## Ixodes ricinus A0A0K8RHA6 LMWPc domain-containing protein

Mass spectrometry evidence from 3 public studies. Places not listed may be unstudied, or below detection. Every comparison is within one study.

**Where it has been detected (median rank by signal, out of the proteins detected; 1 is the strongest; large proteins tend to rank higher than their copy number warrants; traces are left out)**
- midgut	rank 200 of 820 (3 studies, 190 to 230)

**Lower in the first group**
- fully fed vs unfed — midgut of Ixodes ricinus nymphs — 2.4-fold (n=3)
- 4 days after detachment vs unfed — midgut of adult female Ixodes ricinus ticks — 1.8-fold (n=3)